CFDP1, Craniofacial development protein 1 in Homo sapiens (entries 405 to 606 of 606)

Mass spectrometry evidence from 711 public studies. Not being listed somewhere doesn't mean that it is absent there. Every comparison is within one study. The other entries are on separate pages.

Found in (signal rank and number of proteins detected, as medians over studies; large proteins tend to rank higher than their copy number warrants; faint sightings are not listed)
* HEL cells | #3600 of 5500 (1 study)
* iPSC-derived cardiac cells | #4000 of 6800 (1 study)
* OECM-1 cells | #3900 of 6700 (1 study)
* EGI-1 cells | #3700 of 5800 (1 study)
* MM6 cells | #3700 of 5900 (1 study)
* Huh7 cells (Homo sapiens with MERS coronavirus) | #4000 of 6900 (1 study)
* skin tumor | #3900 of 6500 (1 study)
* ML-2 cells | #3700 of 5800 (1 study)
* pelvis | #3600 of 5400 (1 study)
* ME-1 cells | #3700 of 5800 (1 study)
* intestinal epithelial cell monolayers | #3600 of 5500 (1 study)
* neutrophils | #3500 of 5000 (1 study)
* SK-MEL-28 cells | #5200 of 11000 (1 study)
* lung tumor | #4200 of 6800 (2 studies, 3800 to 4600)
* HFFF2 cells | #4200 of 6700 (1 study)
* patient-derived tumoroids | #4200 of 6600 (1 study)
* MD55A3 cells | #4600 of 7700 (1 study)
* monocyte-derived macrophages | #4200 of 6300 (2 studies, 3900 to 4500)
* pancreatic neuroendocrine neoplasm | #4500 of 7000 (1 study)
* VCaP cells | #4300 of 6300 (2 studies, 3700 to 4900)
* OVCAR-8 cells | #4400 of 6300 (2 studies, 4100 to 4600)
* cholangiocytes | #4800 of 7500 (1 study)
* K029A cells | #4600 of 6600 (1 study)
* HMC3 cells | #5100 of 8100 (2 studies, 4800 to 5500)
* head and neck squamous cell carcinoma tumor | #5600 of 9200 (1 study)
* prefrontal cortex | #5400 of 8500 (1 study)
* hippocampal graft (Homo sapiens with Mus musculus) | #5200 of 7600 (1 study)
* iPSC-derived macrophages | #6300 of 9100 (1 study)

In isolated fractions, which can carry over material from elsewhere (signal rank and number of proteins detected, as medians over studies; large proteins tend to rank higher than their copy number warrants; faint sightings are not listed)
* Huh7 cells, cytoplasm | #390 of 5700 (1 study)
* fibroblasts, cytosol | #1100 of 6100 (1 study)
* naive pluripotent stem cells, chromatin | #1100 of 5600 (1 study)
* HEK293F cells, cytosol | #770 of 2900 (1 study)
* fibroblasts, cytosol (Homo sapiens with Murine respirovirus) | #1100 of 5900 (1 study)
* SU-DHL-5 cells, chromatin | #900 of 3400 (1 study)
* pancreatic cancer cell lines, culture medium | #1100 of 4100 (1 study)
* colorectal cancer cell lines, culture medium | #1100 of 4100 (1 study)
* lung cancer cell lines, culture medium | #1100 of 4100 (1 study)
* BEAS-2B cells, cytoplasm | #1100 of 3800 (1 study)
* HEK293F cells, cytoplasm | #1400 of 5700 (1 study)

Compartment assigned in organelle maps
* cytosol (UniProt gives chromosome and centromere) | U2OS cells, Flp-In 293 cells, HEK293 cells, CFBE41o- cells, A549 cells

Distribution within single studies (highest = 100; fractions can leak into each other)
* MCF7 cells 100, HCC70 cells 99, LCC2 cells 89, HCC1954 cells 83, down to SK-BR-3 cells 35
* HCC1937 cells 100, MDA-MB-468 cells 84, MDA-MB-453 cells 51, SUM185PE cells 50, down to HCC2157 cells 31
* embryoid bodies 100, induced pluripotent stem cells 59, foreskin fibroblasts 42
* embryoid bodies 100, embryonic stem cells 75, foreskin fibroblasts 57
* SET-2 cells 100, PL-21 cells 87, UT-7 cells 79, KG-1a cells 73, down to HL-60 cells 31
* RPMI-7951 cells 100, A375 cells 80, SK-MEL-1 cells 63, SH-4 cells 28, down to SK-MEL-3 cells 8
* HEK293T cells 100, Jurkat cells 96, SK-N-AS cells 94, CAL-33 cells 41
* HEK293T cells 100, U2OS cells 79, HCT116 cells 62, RPE1 cells 55
* Huh7 cells 100, HepG2 cells 92, PH5CH hepatocytes 86, SNU-387 cells 84, down to HuH-6 cells 21
* NCI-H2030 cells 100, MCF7 cells 75, A431 cells 74, NCI-H1975 cells 68, down to BLM cells 33
* SW1990 cells 100, AsPC-1 cells 20, MIA PaCa-2 cells 15, HPAC cells 13, down to Panc 10.05 cells 6
* PH5CM-LTb1 cells 100, Huh7 cells 96, PH5CH-LTm cells 94, HepG2 cells 88, down to Huh-6 cells 20
* fractions of HEK293T cells: whole 100, microsomes 71, REEP5-positive ER membrane vesicles 47
* fractions of HEK293T cells: whole 100, microsomes 45, SEC61b-positive ER membrane vesicles 37

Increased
* primary human brain astrocytes cultured from healthy cortical tissue | SARS-CoV-2 infection vs mock | 1.6-fold (n=3)
* primary human brain astrocytes cultured from healthy cortical tissue | HIV-1 and SARS-CoV-2 co-infection vs mock | 1.5-fold (n=3)
* human C3A hepatocellular carcinoma cells | 3D culture vs 2D culture | 3.1-fold (n=3)
* colon tissue from colorectal cancer patients | colorectal cancer tumor vs adjacent normal tissue | 2.2-fold (n=45)
* cultured human cells | FBL knockdown vs scrambled control, 48 h | 2.4-fold (n=3)
* cultured human cells | FBL knockdown vs scrambled control, 96 h | 2.2-fold (n=3)
* laser-capture microdissected dentate gyrus of human hippocampus | semantic dementia vs non-demented controls | 1.6-fold (n=15)
* embryoid bodies differentiated from human hi12 iPSCs vs human hi12 induced pluripotent stem cells | embryoid bodies vs iPSCs | 1.6-fold (n=3)
* embryoid bodies differentiated from human H9 embryonic stem cells vs human H9 embryonic stem cells | embryoid body differentiation vs undifferentiated stem cells | 1.3-fold (n=3)
* human foreskin fibroblast line hFF | SBDS siRNA vs AllStars control siRNA, 2 days | 1.3-fold (n=3)
* human foreskin fibroblast line hFF | SBDS siRNA vs AllStars control siRNA, 4 days | 1.3-fold (n=3)
* human HCT-116 colon cancer cells | CB039 (24 h) vs DMSO | 1.6-fold (n=4)
* human HEK293T cells | chronic heat stress 39 °C for 1 day vs 37 °C, Hsp90β knockout | 2.6-fold (n=3)
* human HEK293T cells | chronic heat stress 39 °C for 4 days vs 37 °C, Hsp90β knockout | 1.8-fold (n=3)
* H9 human embryonic stem cells differentiating into induced neurons by NGN2 induction | day 2 vs day 0 of neuronal differentiation | 1.4-fold (n=2)
* H9 human embryonic stem cells differentiating into induced neurons by NGN2 induction | day 4 vs day 0 of neuronal differentiation | 1.5-fold (n=2)
* H9 human embryonic stem cells differentiating into induced neurons by NGN2 induction | day 6 vs day 0 of neuronal differentiation | 1.7-fold (n=2)
* H9 human embryonic stem cells differentiating into induced neurons by NGN2 induction | day 10 vs day 0 of neuronal differentiation | 1.4-fold (n=2)
* H9 human embryonic stem cells differentiating into induced neurons by NGN2 induction | day 12 vs day 0 of neuronal differentiation | 1.6-fold (n=2)
* human induced pluripotent stem cells 201B7 vs human dermal fibroblasts HDF1388 in culture | iPSC 201B7 vs parental dermal fibroblasts | 5.5-fold (n=3)
* human K029A melanoma cells | chronic BRAF-inhibitor resistant vs parental, both DMSO-treated | 2.1-fold (n=3)
* liver tissue from patients with hepatocellular carcinoma | hepatocellular carcinoma tumor vs adjacent non-tumor tissue | 2-fold (n=124)
* human MCF7 breast cancer cells | STARD7 shRNA knockdown vs control shRNA | 2.1-fold (n=3)
* human MDA-MB-231 breast cancer cells vs human MCF-10A breast epithelial cells | MDA-MB-231 triple-negative breast cancer cells vs non-tumorigenic MCF-10A cells | 2.3-fold (n=9)
* human PaTu-8902 pancreatic cancer cells | 5 uM brequinar (7 days) vs DMSO | 1.4-fold (n=3)
* human PSN1 pancreatic cancer cells | JNJ-64619178 plus indisulam (96 h) vs DMSO | 1.6-fold (n=8)
* in vitro differentiated human SGBS adipocytes | 10 µM TBBPA vs DMSO (8 days) | 1.7-fold (n=4)
* in vitro differentiated human SGBS adipocytes | 10 µM TCBPA vs DMSO (8 days) | 1.8-fold (n=4)
* human SH-SY5Y neuroblastoma cells | differentiated vs undifferentiated, wild type | 2-fold (n=3)
* human SK-HEP-1 hepatocellular carcinoma cells | 3D culture vs 2D culture | 1.5-fold (n=4)
* formalin-fixed paraffin-embedded soft tissue sarcoma tumours from patients | synovial sarcoma vs undifferentiated pleomorphic sarcoma | 2-fold (n=8)
* human SW620 colorectal adenocarcinoma cells vs human SW480 colorectal adenocarcinoma cells | SW620 vs SW480 cells | 1.8-fold (n=3)

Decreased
* human A375 melanoma cells | CR-1-31-B (10 nM, 36 h) vs DMSO | 2.3-fold (n=4)
* BRAF-inhibitor-resistant human A375R melanoma cells selected with PLX4032 | CR-1-31-B (10 nM, 36 h) vs DMSO | 1.8-fold (n=4)
* human A549 lung adenocarcinoma cells | bleomycin (60 ug/mL, 72 h) vs DMSO control | 1.9-fold (n=5)
* human ASC/TERT1 adipose-derived mesenchymal stem cells carrying an empty vector | osteogenic induction for 14 days vs growth medium (day 0), mock control cells | 2.5-fold (n=3)
* human ASC/TERT1 adipose-derived mesenchymal stem cells carrying a control shRNA vector | osteogenic induction for 14 days vs growth medium (day 0), control shRNA cells | 2-fold (n=3)
* human CHLA-25 Ewing sarcoma cells with doxycycline-inducible EWSR1-ERG shRNA | doxycycline-induced EWSR1-ERG knockdown vs untreated | 1.6-fold (n=3)
* 10-week cortical organoids differentiated from human induced pluripotent stem cells vs human induced pluripotent stem cells (UCLiOO017-A-1 line) | cortical organoids (IDMA medium) vs undifferentiated iPSCs | 1.9-fold (n=3)
* cultured human cells | covalent PIN1 inhibitor CL41 vs DMSO | 1.3-fold (n=2)
* cultured human cells | STM METTL3 inhibitor vs DMSO | 1.6-fold (n=4)
* human EW-3 Ewing sarcoma cells with doxycycline-inducible EWSR1-ERG shRNA | doxycycline-induced EWSR1-ERG knockdown vs untreated | 1.7-fold (n=3)
* human GSC456 glioblastoma stem cells | YRDC knockdown vs control knockdown, both in high threonine medium | 1.5-fold (n=4)
* human HEK293 cells | ATP5F1B knockout vs wild type | 1.6-fold (n=3)
* human HEK293T cells | POMGNT1 knockout vs wild type | 4.7-fold (n=5)
* FBXO31-knockout human HEK293T cells carrying Shield-1-inducible DD-FLAG-FBXO31 | FBXO31 D334N vs wild-type FBXO31, both induced with Shield-1 for 12 h | 1.8-fold (n=3)
* human HEK293T cells | MG132 vs DMSO in complete medium | 1.9-fold (n=4)
* human HEK293T cells | MG132 vs DMSO in cysteine-free medium | 2.2-fold (n=4)
* human HFFF-TERT telomerase-immortalised foreskin fibroblasts | MVA infection with cytosine arabinoside (18 h) vs mock-infected | 1.3-fold (n=2)
* human HMC3 microglial cells | narciclasine (24 h) vs DMSO | 1.9-fold (n=3)
* human HMC3 microglial cells | Torin2 (24 h) vs DMSO | 1.8-fold (n=3)
* NP-40-soluble fraction of human IMR90 lung fibroblasts | replicative senescent vs proliferative, both ATP-supplemented | 1.6-fold (n=4)
* proliferative early-passage human IMR90 lung fibroblasts | hydrogen peroxide (2 h, lysed 24 h later) vs untreated | 1.5-fold (n=3)
* human hiPSC-derived Ngn2-induced neurons vs human hiPSCs | Ngn2-induced neurons (18 days) vs hiPSCs | 3.9-fold (n=2)
* day-12 induced neurons derived from human H9 embryonic stem cells | ATG12 knockout vs wild type | 1.7-fold (n=3)
* human iPSC-derived cells carrying doxycycline-inducible NGN2, cultured feeder-free | day 7 of neuronal induction vs undifferentiated iPSCs | 1.7-fold (n=3)
* human iPSC-derived cells carrying doxycycline-inducible NGN2, cultured feeder-free | day 14 of neuronal induction vs undifferentiated iPSCs | 2.4-fold (n=3)
* human iPSC-derived cardiomyocytes | day 60 vs day 5 of maturation, wild type | 4.9-fold (n=3)
* human iPSC-derived cardiomyocytes | day 60 vs day 5 of maturation, cTnC D65A mutant | 7.2-fold (n=3)
* human KOLF2.1J iPSCs differentiated into neurons in culture | day 7 of neuronal differentiation vs undifferentiated iPSCs | 3.2-fold (n=5)
* human KOLF2.1J iPSCs differentiated into neurons in culture | day 10 of neuronal differentiation vs undifferentiated iPSCs | 2.2-fold (n=5)
* human KOLF2.1J iPSCs differentiated into neurons in culture | day 14 of neuronal differentiation vs undifferentiated iPSCs | 2.6-fold (n=5)
* human KOLF2.1J iPSCs differentiated into neurons in culture | day 21 of neuronal differentiation vs undifferentiated iPSCs | 2.8-fold (n=5)
* human KOLF2.1J iPSCs differentiated into neurons in culture | day 28 of neuronal differentiation vs undifferentiated iPSCs | 3.3-fold (n=5)
* human NGN3-inducible iPSC-derived neurons (NGN3m line) differentiated in culture | day 5 vs day 0 of doxycycline-induced NGN3 differentiation | 3.4-fold (n=3)
* human NGN3-inducible iPSC-derived neurons (NGN3m line) differentiated in culture | day 5 vs day 3 of doxycycline-induced NGN3 differentiation | 3.1-fold (n=3)
* human Ff-I01 iPSCs differentiated into hepatocyte-like cells in 2D culture | day 7 of differentiation vs day 0 iPSCs | 4.4-fold (n=3)
* human Ff-I01 iPSCs differentiated into hepatocyte-like cells in 2D culture | day 9 of differentiation vs day 0 iPSCs | 3.2-fold (n=3)
* human Ff-I01 iPSCs differentiated into hepatocyte-like cells in 2D culture | day 11 of differentiation vs day 0 iPSCs | 3.2-fold (n=3)
* human Ff-I01 iPSCs differentiated into hepatocyte-like cells in 2D culture | day 13 of differentiation vs day 0 iPSCs | 3.8-fold (n=3); this study has 2 more such comparisons
* human LUHMES cells differentiated towards neurons in culture | day 15 of differentiation vs day 0, wild type | 1.6-fold (n=3)
* human MDA-MB-231 breast cancer cells | palbociclib (7 days) vs DMSO, in serum-containing medium | 1.9-fold (n=2)
* human MDA-MB-231 breast cancer cells | palbociclib (7 days) vs DMSO, serum-free medium for the last 24 h | 1.5-fold (n=3)
* human MHH-ES-1 Ewing sarcoma cells with doxycycline-inducible EWSR1-FLI1 shRNA | doxycycline-induced EWSR1-FLI1 knockdown vs untreated | 2.2-fold (n=3)
* primary human myotubes differentiated in culture from skeletal muscle myoblasts in serum-free medium | day 10 vs day 1 of differentiation, with IGF1 | 1.6-fold (n=4)
* human OE33 oesophageal adenocarcinoma cells | radioresistant OE33R vs parental radiosensitive OE33P | 1.6-fold (n=4)
* human OMM2.5 uveal melanoma cells expressing Cas9 with a doxycycline-inducible CDS2 sgRNA | doxycycline-induced CDS2 knockout vs DMSO vehicle | 1.4-fold (n=3)
* pancreatic cells differentiated in vitro from human embryonic stem cell line HUES8 | day 59 duct-like organoids vs day 13 pancreatic progenitors | 1.7-fold (n=3)
* human RD-ES Ewing sarcoma cells with doxycycline-inducible EWSR1-FLI1 shRNA | doxycycline-induced EWSR1-FLI1 knockdown vs untreated | 1.6-fold (n=3)
* human ReNcell neural stem cells differentiated into neurons | day 8 vs day 0 of neuronal induction, 2D culture | 1.9-fold (n=2)
* human ReNcell neural stem cells differentiated into neurons | day 18 vs day 0 of neuronal induction, 2D culture | 2.3-fold (n=2)
* human ReNcell neural stem cells differentiated into neurons | day 8 vs day 0 of neuronal induction, 3D culture | 2.6-fold (n=2)
* human ReNcell neural stem cells differentiated into neurons | day 18 vs day 0 of neuronal induction, 3D culture | 3.9-fold (n=2)
* human RPE1 cells arrested in G1 with palbociclib | palbociclib alone (enlarged) vs palbociclib plus Torin1 for 6 days | 1.7-fold (n=3)
* human RPE1 cells arrested in G1 with palbociclib | enlarged cells vs contact-inhibited cells, both in palbociclib for 6 days | 1.6-fold (n=3)
* human SH-SY5Y neuroblastoma cells | heterozygous USP7 knockout vs wild type, undifferentiated | 1.8-fold (n=3)
* human SH-SY5Y neuroblastoma cells | FT671 vs DMSO, undifferentiated | 2.4-fold (n=3)
* human SH-SY5Y neuroblastoma cells | retinoic acid in 10% FBS for 6 days vs undifferentiated | 2.4-fold (n=3)
* human SH-SY5Y neuroblastoma cells | retinoic acid then retinoic acid plus TPA in 10% FBS for 6 days vs undifferentiated | 1.5-fold (n=3)
* human SK-N-BE2 neuroblastoma cells | VZV infection (30 h) vs uninfected | 1.7-fold (n=4)
* patient-derived SU-DIPGXIII diffuse midline glioma cells | FB23-2 (8 µM, 24 h) vs DMSO | quantified only in DMSO control (n=3)
* PMA-differentiated human THP-1 macrophages vs human THP-1 cells | PMA-differentiated M0 macrophages vs undifferentiated THP-1 monocytes | 2.4-fold (n=3)
* human U251 glioblastoma cells | 10 µM ALGERNON (72 h) vs untreated | 1.9-fold (n=3)
* human U-2 OS osteosarcoma cells | CPSF6 knockdown vs non-silencing control, both at 39 °C | 1.7-fold (n=4)
* human U-2 OS osteosarcoma cells | 32 °C vs 37 °C in non-silencing control cells | quantified only in control 37 °C (n=4)
* human U-2 OS osteosarcoma cells | 32 °C vs 37 °C in CPSF6 knockdown cells | quantified only in CPSF6 KD 37 °C (n=4)
* human U937 promonocytic cells | DON vs untreated | 1.4-fold (n=3)
* human U937 promonocytic cells | DON plus prostratin vs untreated | 1.6-fold (n=3)
* human WERI-RB1 retinoblastoma cells | etoposide-resistant WERI-ETOR vs parental WERI-RB1 | 2-fold (n=5)

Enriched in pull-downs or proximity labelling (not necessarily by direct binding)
* BioID proximity-labeling pull-downs from human Flp-In T-REx 293 cells | BirA-ADAR1 p110 EAA mutant vs BirA-GFP, both poly(I:C) treated | quantified only in p110 EAA poly(I:C) (n=3)
* chromatin immunoprecipitates from doxycycline-induced human H9-TCF7L1 embryonic stem cells | anti-FLAG (FLAG-TCF7L1) pull-down vs IgG control | quantified only in FLAG-TCF7L1 (n=3)
* streptavidin pull-downs from human HCT116 cells | PSMB4-tagged pull-down vs untagged wild-type control, not crosslinked | 4.8-fold (n=3)
* proximity-labelled proteins in human Flp-In T-REx 293 UPF3B knockout cells | TurboID-UPF3B wild type vs TurboID control | 2.1-fold (n=3)
* APEX proximity-labelling streptavidin pull-downs from human HEK293 cells expressing mu-opioid receptor | EYA4-APEX vs cytosolic APEX | 7.2-fold (n=3)
* streptavidin pull-downs of biotinylated proteins from human HEK293 Flp-In T-REx cells expressing FLAG-TurboID constructs | full-length RNPS1-TurboID vs NLS-TurboID control | 2.5-fold (n=4)
* streptavidin pull-downs of biotinylated proteins from human HEK293 Flp-In T-REx cells expressing Myc-UltraID constructs | full-length RNPS1-UltraID vs NLS-UltraID control | 3.8-fold (n=4)
* streptavidin pull-downs from human HEK293 cells | EHMT2-BirA*Flag pull-down vs BirA*Flag alone | 3.7-fold (n=3)
* acyl-biotin exchange streptavidin pull-downs from human HEK293 cells | hydroxylamine-treated (S-palmitoylated protein enrichment) vs no hydroxylamine control | quantified only in hydroxylamine (n=4)
* streptavidin pull-downs of biotinylated proteins from live human HEK293T cells expressing APEX2 constructs | APEX2-lamin A fusion vs free APEX2 | quantified only in APEX2-lamin (n=4)
* native mononucleosome chromatin immunoprecipitates from human HEK293T cells | VPS72 antibody IP vs GFP antibody IP | 51-fold (n=2)
* probe-labelled protein enrichments from human HEK293T cells | N3pSof probe (100 µM) vs DMSO | 7.4-fold (n=4)
* probe-labelled protein enrichments from human HEK293T cells | N3pSof probe (200 µM) vs DMSO | 11-fold (n=4)
* RIME pull-downs from human MCF-7 cells | TRIM24 pull-down vs IgG | quantified only in MCF-7 TRIM24 (n=4)
* pull-downs from a mixed lysate of human Jurkat, MCF-7, MV4-11 and SK-N-BE2 cells | DDR1 pY484 phosphopeptide pull-down vs blocked beads | 2.5-fold (n=14, technical repeats)
* streptavidin pull-downs of biotinylated proteins from human MRC-5/hTERT lung fibroblasts expressing TurboID fusions | IRF9-TurboID vs TurboID-GFP, both with IFN-α2 for 20 min | 3.8-fold (n=3)
* streptavidin pull-downs of biotinylated proteins from human MRC-5/hTERT lung fibroblasts expressing TurboID fusions | IRF9-TurboID vs TurboID-GFP, both with IFN-α2 for 120 min | 7.6-fold (n=3)
* streptavidin pull-downs from human U2OS cell lines stably expressing TurboID constructs | TurboID-PML 3MAS mutant vs TurboID alone | 2.8-fold (n=3)
* streptavidin pull-downs from human U2OS Flp-In T-REx cells expressing TurboID fusions, induced with tetracycline for 24 h | TurboID-TAp53β pull-down vs TurboID alone | quantified only in TAp53β (n=3)
* streptavidin pull-downs from human U2OS Flp-In T-REx cells expressing TurboID fusions, induced with tetracycline for 24 h | TurboID-Δ133p53α pull-down vs TurboID alone | quantified only in Δ133p53α (n=3)
* streptavidin pull-downs from human U2OS Flp-In T-REx cells expressing TurboID fusions, induced with tetracycline for 24 h | TurboID-Δ133p53β pull-down vs TurboID alone | quantified only in Δ133p53β (n=3)
* streptavidin pull-downs from human U2OS Flp-In T-REx cells expressing TurboID fusions, induced with tetracycline for 24 h | TurboID-Δ40p53α pull-down vs TurboID alone | quantified only in Δ40p53α (n=3)

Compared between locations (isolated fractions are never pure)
* Homo sapiens culture medium | CAF secretome vs colorectal cancer cell secretome | 1.7-fold lower (n=9)
* Homo sapiens | cancer-associated fibroblasts vs cancer cell lines | 3-fold lower (n=3)
* Homo sapiens CD4+ T cells | nucleus vs cytosol, resting cells | 2.2-fold lower (n=3)
* Homo sapiens CD4+ T cells | membrane/organelle fraction vs cytosol, resting cells | 1.5-fold lower (n=3)
* laser-microdissected epithelial cells from human fallopian tube lesions and high-grade serous carcinoma | FOXJ1-positive vs FOXJ1-negative epithelium | 1.7-fold higher (n=25)
* Homo sapiens | fibroblasts vs iPSCs | 1.4-fold lower (n=3)
* Homo sapiens | foreskin fibroblasts vs HS980 embryonic stem cells | 1.5-fold lower (n=3)
* human HEK293T cells expressing cleavable epitope-tagged REEP5 | microsomes vs cell lysate | 1.5-fold lower (n=3)
* human HEK293T cells expressing cleavable epitope-tagged SEC61b | microsomes vs cell lysate | 2.2-fold lower (n=3)
* Homo sapiens | HLE cells vs PH5CH hepatocytes | 1.5-fold lower (n=3)
* Homo sapiens iPSC-derived cortical neurons | neurites vs somata, wild-type ZNF804A | 2.3-fold lower (n=5)
* sorted cells of the IDH1-mutant astrocytoma-derived line LGG275 after growth factor withdrawal | CD44-negative GLAST-negative oligodendrocyte-like cells vs CD44-positive GLAST-positive astrocyte-like cells | 1.6-fold higher (n=3)
* human neural stem cells | nucleus vs cytosol | 1.6-fold lower (n=4)
* Homo sapiens | hSYN1::dTomato+ neurons vs SOX2::EGFP+ progenitors at day 40 | 1.4-fold higher (n=3)
* human SW620 colorectal cancer cells | small membrane-bound remnants vs cell lysate | quantified only in SW620 lysate (n=3)

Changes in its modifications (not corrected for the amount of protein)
* K146 acetylation (Q9UEE9): human HAP1 cells | MS-275 (3 µM, 24 h) vs untreated | 1.5-fold lower (n=3)
* K187 acetylation (Q9UEE9): human HAP1 cells | MS-275 (3 µM, 24 h) vs untreated | 1.4-fold lower (n=3)
* K230 acetylation (Q9UEE9): human HAP1 cells | MS-275 (3 µM, 24 h) vs untreated | 1.7-fold higher (n=3)
* K230 acetylation (Q9UEE9): human HAP1 cells | HDAC2 knockout with catalytically inactive HDAC2 vs wild type | 1.9-fold higher (n=3)
* K230 acetylation (Q9UEE9): human JJN3 multiple myeloma cells | KANSL2 knockout vs wild type | 1.4-fold lower (n=4)
* S143 phosphorylation (Q9UEE9): human PANC-1 pancreatic carcinoma cells | vvDD-IL2 vaccinia virus infection vs mock | 2.3-fold higher (n=4)
* S143 phosphorylation (Q9UEE9): human pancreatic ductal adenocarcinoma cells | copanlisib plus subasumstat (24 h) vs vehicle control (24 h) | 1.7-fold higher (n=3)
* S250 phosphorylation (Q9UEE9): human BT-474 cells | 10% serum (10 min) vs untreated | 17-fold lower (n=4)
* S250 phosphorylation (Q9UEE9): human DLD-1 cells | 10% serum (10 min) vs untreated | 5.9-fold lower (n=4)
* S250 phosphorylation (Q9UEE9): human pancreatic islets from an organ donor | GLP-1 (100 nM) vs buffer with 10 mM glucose | 3.6-fold lower (n=4)
* S250 phosphorylation (Q9UEE9): human pluripotent stem cells differentiating into cerebral organoids | 8 days vs 0 min of differentiation | 2.2-fold higher (n=4)
* S250 phosphorylation (Q9UEE9): human SW-480 colorectal adenocarcinoma cells | LB-100 (4 µM, 12 h) vs untreated | 2.2-fold higher (n=4)